**Canthoside A**

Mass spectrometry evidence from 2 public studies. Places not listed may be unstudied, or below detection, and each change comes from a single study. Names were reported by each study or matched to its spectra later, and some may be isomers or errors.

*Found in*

mother bulb (Corydalis yanhusuo) [1 study]
son bulb (Corydalis yanhusuo) [1 study]
fruit (Prunus armeniaca) [1 study]

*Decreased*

maturity period vs expansion period — mother bulbs of field-grown Corydalis yanhusuo — 2.5x (n=3)

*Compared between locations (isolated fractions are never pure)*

son bulb vs mother bulb, maturity period — Corydalis yanhusuo — 3.8x higher (n=3)